Sus scrofa E3 ubiquitin-protein ligase HUWE1 isoform X11 (XP_013841614.1)

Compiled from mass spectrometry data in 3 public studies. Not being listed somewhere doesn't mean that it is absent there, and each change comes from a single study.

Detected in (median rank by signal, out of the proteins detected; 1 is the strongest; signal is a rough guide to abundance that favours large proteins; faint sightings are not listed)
* muscle satellite cells [no. 640 of 2700 (1 study)]
* skeletal muscle (thigh) [no. 690 of 1700 (1 study)]
* skeletal muscle (upper arm) [no. 720 of 1600 (1 study)]
* skeletal muscle [no. 1100 of 1800 (2 studies, 980 to 1200)]
* heart [no. 1200 of 1700 (1 study)]